== PRXIIC (Peroxiredoxin-2C), Arabidopsis thaliana ==

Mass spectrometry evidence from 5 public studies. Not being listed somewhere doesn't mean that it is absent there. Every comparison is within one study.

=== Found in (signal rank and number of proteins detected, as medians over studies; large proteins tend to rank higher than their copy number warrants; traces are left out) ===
* root  rank 1100 of 4400 (2 studies, 120 to 2100)
* whole plant  rank 3900 of 7500 (2 studies, 1700 to 6000)
* seed  rank 4800 of 7800 (1 study)

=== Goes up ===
* Arabidopsis thaliana plants; carbon starvation vs control with carbon, in atg5 knockout: 2.9-fold (n=4)
* Arabidopsis thaliana plants; carbon starvation vs control with carbon, in atg7 knockout: 2.4-fold (n=4)

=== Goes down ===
* roots of Arabidopsis thaliana seedlings; G. diazotrophicus PAL5 volatiles (21 days) vs no volatiles: 1.6-fold (n=3)